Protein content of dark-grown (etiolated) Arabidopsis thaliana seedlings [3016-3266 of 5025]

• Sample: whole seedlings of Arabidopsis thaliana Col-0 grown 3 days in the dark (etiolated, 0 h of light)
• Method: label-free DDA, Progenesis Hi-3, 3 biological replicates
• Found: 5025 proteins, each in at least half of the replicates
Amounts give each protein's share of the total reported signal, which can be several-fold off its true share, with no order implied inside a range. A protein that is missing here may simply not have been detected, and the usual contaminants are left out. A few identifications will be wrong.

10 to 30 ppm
• AAE18 Probable acyl-activating enzyme 18, peroxisomal
• ABCI21 ABC transporter I family member 21
• ACA11 Putative calcium-transporting ATPase 11, plasma membrane-type
• ACA2/ACA7 Calcium-transporting ATPase 2, plasma membrane-type
• ACC1/ACC2 Acetyl-CoA carboxylase 1
• ACP1 Acyl carrier protein 1, chloroplastic
• AGO1 Protein argonaute 1
• AHA3 ATPase 3, plasma membrane-type
• AIG2A Protein AIG2 A
• AKHSDH1 Bifunctional aspartokinase/homoserine dehydrogenase 1, chloroplastic
• AKR4C10 Aldo-keto reductase family 4 member C10
• ALAAT2 Alanine aminotransferase 2, mitochondrial
• ALB4 ALBINO3-like protein 1, chloroplastic
• APS4 ATP sulfurylase 4, chloroplastic
• APX6 Putative L-ascorbate peroxidase 6
• ASD2 Alpha-L-arabinofuranosidase 2
• At1g03030 (thale cress) hypothetical protein
• At1g06900 Nardilysin-like
• At1g07040 2-oxoadipate dioxygenase/decarboxylase, chloroplastic
• At1g08370 mRNA-decapping enzyme-like protein
• At1g15810 Small ribosomal subunit protein uS15c
• AT1G17210.1
• At1g20430 Uncharacterized protein
• At1g21065 Uncharacterized protein At1g21065
• At1g22430 Alcohol dehydrogenase-like 1
• At1g24300 GYF domain-containing protein
• AT1G25570.1
• At1g26460 Pentatricopeptide repeat-containing protein At1g26460, mitochondrial
• At1g27190 Probable inactive receptor kinase At1g27190
• At1g27385 Uncharacterized protein At1g27385
• At1g27430 GYF domain-containing protein
• At1g28670 GDSL esterase/lipase At1g28670
• At1g43190 Polypyrimidine tract-binding protein homolog 3
• At1g43690 Uncharacterized protein At1g43690
• At1g44770 At1g44770
• AT1G48620.1
• At1g52360 Coatomer subunit beta'-2
• At1g54690 Probable histone H2AXb
• AT1G56050.1
• At1g61730 Probable transcription factor At1g61730
• At1g64710 Alcohol dehydrogenase-like 4
• At1g66530 Arginine--tRNA ligase, cytoplasmic
• At1g69030 BSD domain-containing protein
• At1g70190 F20P5.9 protein
• At1g76060 Uncharacterized protein At1g76060
• At1g77550 At1g77550
• At2g18770 Signal recognition particle receptor subunit beta
• At2g26110 Uncharacterized protein At2g26110
• At2g26730 Probable inactive receptor kinase At2g26730
• At2g27680 At2g27680/F15K20.22
• AT2G29540.1
• AT2G34430.1
• At2g34930 Disease resistance family protein / LRR family protein
• At2g35790 (thale cress) hypothetical protein
• At2g37050 Putative receptor-like protein kinase
• At2g39080 Uncharacterized protein At2g39080
• At2g42690 Phospholipase A1-IIdelta
• At2g47710 Adenine nucleotide alpha hydrolases-like superfamily protein
• At3g01520 Universal stress protein A-like protein
• At3g01560 Proline-rich receptor-like kinase, putative (DUF1421)
• At3g03980 NADPH-dependent aldehyde reductase-like protein, chloroplastic
• At3g05100 Methyltransferase type 12 domain-containing protein
• At3g05625 At3g05625
• At3g11800 (thale cress) hypothetical protein
• At3g13560 Glucan endo-1,3-beta-glucosidase 4
• At3g13990 GBF-interacting protein 1 N-terminal domain-containing protein
• At3g15220 non-specific serine/threonine protein kinase
• At3g18390 EMB1865
• At3g19950 E3 ubiquitin-protein ligase RING1-like
• At3g20670 Probable histone H2A.2
• At3g22850 (thale cress) hypothetical protein
• At3g23620 Ribosome production factor 2 homolog
• At3g26560 Probable pre-mRNA-splicing factor ATP-dependent RNA helicase DEAH5
• At3g44620 acid phosphatase
• At3g45770 Enoyl-[acyl-carrier-protein] reductase, mitochondrial
• At3g46280 Uncharacterized protein At3g46280
• At3g47590 Alpha/beta-Hydrolases superfamily protein
• At3g49601 Pre-mRNA-splicing factor
• AT3G50590.1
• At3g55600 At3g55600
• At3g57320 Threonine-tRNA ligase 2
• At3g58640 non-specific serine/threonine protein kinase
• At3g59780 Rhodanese/Cell cycle control phosphatase superfamily protein
• AT3G59820.1
• AT3G61540.1
• At4g08690 (thale cress) hypothetical protein
• At4g09520 Uncharacterized protein AT4g09520
• At4g13350 Uncharacterized protein AT4g13350
• At4g23730 glucose-6-phosphate 1-epimerase
• At4g24920 SecE/sec61-gamma protein transport protein
• At4g27270 Probable NAD(P)H dehydrogenase (quinone) FQR1-like 1
• At4g30310 FGGY carbohydrate kinase domain-containing protein
• At4g30600 AT4g30600/F17I23_60
• At4g30620 Nucleoid-associated protein At4g30620, chloroplastic
• At4g31530 NAD(P)-binding domain-containing protein
• At4g31810 Small ribosomal subunit protein mS47
• At4g32930 Uncharacterized protein
• At4g34412 At4g34412
• AT4G34930.1
• At5g03430 FAD synthase
• At5g06110 Cell division related protein-like
• AT5G08580.1
• At5g14790 TOG domain-containing protein
• At5g15270 RNA-binding KH domain-containing protein
• AT5G17170.1
• At5g19110 Eukaryotic aspartyl protease family protein
• At5g44440 Berberine bridge enzyme-like 28
• At5g50840 Alpha-taxilin-like protein
• AT5G54870.1
• At5g62930 GDSL esterase/lipase At5g62930
• AT5G66200.1
• At5g66420 AT5g66420/K1F13_7
• AT5G66860.1
• ATG8A/ATG8E/ATG8B Autophagy-related protein 8a
• ATJ15 Chaperone protein dnaJ 15
• AXR4 Protein AUXIN RESPONSE 4
• BAM5 Beta-amylase 5
• BET11 Bet1-like SNARE 1-1
• BGLU46 Beta-glucosidase 46
• BSL2/BSL3 Serine/threonine-protein phosphatase BSL2
• BXL3 Beta-D-xylosidase 3
• CAR10 Protein C2-DOMAIN ABA-RELATED 10
• CCS Copper chaperone for superoxide dismutase, chloroplastic/cytosolic
• CHMP1A ESCRT-related protein CHMP1A
• CID11/CID12 Polyadenylate-binding protein-interacting protein 11
• CID4 Polyadenylate-binding protein-interacting protein 4
• CLPF Clp protease adapter protein ClpF, chloroplastic
• CML12 Calmodulin-like protein 12
• COG8 Conserved oligomeric Golgi complex subunit 8
• CRK10/CRK30/CRK31/… Cysteine-rich receptor-like protein kinase 10
• CRSP CO(2)-response secreted protease
• CSLD3 Cellulose synthase-like protein D3
• CXE13 Probable carboxylesterase 13
• CYP51G1 Sterol 14-demethylase
• CYP72A11/CYP72A15/CYP72A13 Cytochrome P450 72A11
• CYP86A2 Cytochrome P450 86A2
• CYP97A3 Protein LUTEIN DEFICIENT 5, chloroplastic
• CYP98A3 Cytochrome P450 98A3
• CYSD1 Bifunctional L-3-cyanoalanine synthase/cysteine synthase D1
• D14 Strigolactone esterase D14
• DEGP7 Protease Do-like 7
• DIT1 Dicarboxylate transporter 1, chloroplastic
• EGY1 Probable zinc metalloprotease EGY1, chloroplastic
• EMB2761 Threonine--tRNA ligase, chloroplastic/mitochondrial 2
• ETFB Electron transfer flavoprotein subunit beta, mitochondrial
• EXO70A1 Exocyst complex component EXO70A1
• EXPB1 Expansin-B1
• FLAP1 FLUCTUATING-LIGHT-ACCLIMATION protein 1, chloroplastic
• FPP4 Filament-like plant protein 4
• FTRA2 Ferredoxin-thioredoxin reductase subunit A2, chloroplastic
• GFA2 Chaperone protein dnaJ GFA2, mitochondrial
• GGR Heterodimeric geranylgeranyl pyrophosphate synthase small subunit, chloroplastic
• GHR1 LRR receptor-like serine/threonine-protein kinase GHR1
• GLCNAC1PUT2 UDP-N-acetylglucosamine diphosphorylase 2
• GPAT8 Probable glycerol-3-phosphate acyltransferase 8
• GPX5 Probable glutathione peroxidase 5
• GSTF7 Glutathione S-transferase F7
• GULLO2 L-gulonolactone oxidase 2
• GYRA DNA gyrase subunit A, chloroplastic/mitochondrial
• HDA19 Histone deacetylase 19
• HGO Homogentisate 1,2-dioxygenase
• HMT-2 Homocysteine S-methyltransferase 2
• HSP70-5 Heat shock 70 kDa protein 5
• HY5 Transcription factor HY5
• ICDH Peroxisomal isocitrate dehydrogenase [NADP]
• ISPE 4-diphosphocytidyl-2-C-methyl-D-erythritol kinase, chloroplastic
• JAL41 Jacalin-related lectin 41
• KEA3 K(+) efflux antiporter 3, chloroplastic
• LACS1 Long chain acyl-CoA synthetase 1
• LAP2 Leucine aminopeptidase 2, chloroplastic
• LCAT3 Phospholipase A(1) LCAT3
• LKHA4 Leucine aminopeptidase
• MCCB Methylcrotonoyl-CoA carboxylase beta chain, mitochondrial
• MDAR4 Monodehydroascorbate reductase 4, peroxisomal
• MDC12.19 Protein GET4
• MES16 pFDCC methylesterase MES16
• MOB1B/MOB1A MOB kinase activator-like 1B
• MS3 5-methyltetrahydropteroyltriglutamate--homocysteine methyltransferase 3, chloroplastic
• ndhN NAD(P)H-quinone oxidoreductase subunit N, chloroplastic
• NFD3 Small ribosomal subunit protein uS11m
• NFYC9 Nuclear transcription factor Y subunit C-9
• NIFU5 NifU-like protein 5, mitochondrial
• NRPB11 DNA-directed RNA polymerases II, IV and V subunit 11
• NUP50B Nuclear pore complex protein NUP50B
• OEP37 Outer envelope pore protein 37, chloroplastic
• PAHX Phytanoyl-CoA dioxygenase
• PANK2 Pantothenate kinase 2
• PAT Bifunctional aspartate aminotransferase and glutamate/aspartate-prephenate aminotransferase
• PCO3 Plant cysteine oxidase 3
• PDC2 Pyruvate decarboxylase 2
• PDS5A Sister chromatid cohesion protein PDS5 homolog A
• PDX12 Pyridoxal 5'-phosphate synthase-like subunit PDX1.2
• PER22 Peroxidase 22
• PES1 Phytyl ester synthase 1, chloroplastic
• PEX11C Peroxisomal membrane protein 11C
• PEX11D Peroxisomal membrane protein 11D
• PFD3 Prefoldin subunit 3
• PFK4 ATP-dependent 6-phosphofructokinase 4, chloroplastic
• PGM Phosphoglycerate mutase-like protein
• PIP2-6 Probable aquaporin PIP2-6
• PMK Phosphomevalonate kinase, peroxisomal
• PP7 Serine/threonine-protein phosphatase 7
• PPD1 PsbP domain-containing protein 1, chloroplastic
• PRXIID Peroxiredoxin-2D
• PUR7 Phosphoribosylaminoimidazole-succinocarboxamide synthase, chloroplastic
• QUA2 Probable pectin methyltransferase QUA2
• RABD2B/RABC2B/RABH1A Ras-related protein RABD2b
• RABG2 Ras-related protein RABG2
• RAD23A Probable ubiquitin receptor RAD23a
• RBG6 Small ribosomal subunit protein mS86
• RH50 DEAD-box ATP-dependent RNA helicase 50
• RNC1 Ribonuclease III domain-containing protein RNC1, chloroplastic
• RPL17 Large ribosomal subunit protein bL17c
• RPL27 Large ribosomal subunit protein bL27c
• rps15 Small ribosomal subunit protein uS15c
• RPS16A Small ribosomal subunit protein uS9z
• RPS23A Small ribosomal subunit protein uS12z
• RPS25E Small ribosomal subunit protein eS25w
• RPS9M Small ribosomal subunit protein uS9m
• SCD2 Coiled-coil domain-containing protein SCD2
• SCPL40 Serine carboxypeptidase-like 40
• SDR1 (+)-neomenthol dehydrogenase
• SEC24A Protein transport protein SEC24 A
• SECE1 Preprotein translocase subunit SECE1
• SF1 Splicing factor-like protein 1
• SH3P3 SH3 domain-containing protein 3
• SNF4 Sucrose nonfermenting 4-like protein
• SQD1 UDP-sulfoquinovose synthase, chloroplastic
• SRG1 Protein SRG1
• STP1 Sugar transport protein 1
• STY46 Serine/threonine-protein kinase STY46
• SYN4/SYN3 Sister chromatid cohesion 1 protein 4
• TET3 Tetraspanin-3
• TIC Protein TIME FOR COFFEE
• TMK3 Receptor-like kinase TMK3
• TOC132 Translocase of chloroplast 132, chloroplastic
• TOL3 TOM1-like protein 3
• TPR2 Topless-related protein 2
• TRPA1 Tryptophan synthase alpha chain
• U1A U1 small nuclear ribonucleoprotein A
• UCH2 Ubiquitin carboxyl-terminal hydrolase 2
• UGT72B1 UDP-glycosyltransferase 72B1
• UGT74E2 UDP-glycosyltransferase 74E2
• UGT85A1 UDP-glycosyltransferase 85A1
• UGT89B1 Flavonol 3-O-glucosyltransferase UGT89B1
• VSR7 Vacuolar-sorting receptor 7
• WHY3 Single-stranded DNA-binding protein WHY3, chloroplastic
• XTH11 Probable xyloglucan endotransglucosylase/hydrolase protein 11
• YIP4B Protein YIP4b
• ZDS1 Zeta-carotene desaturase, chloroplastic/chromoplastic
• ZHD4 Zinc-finger homeodomain protein 4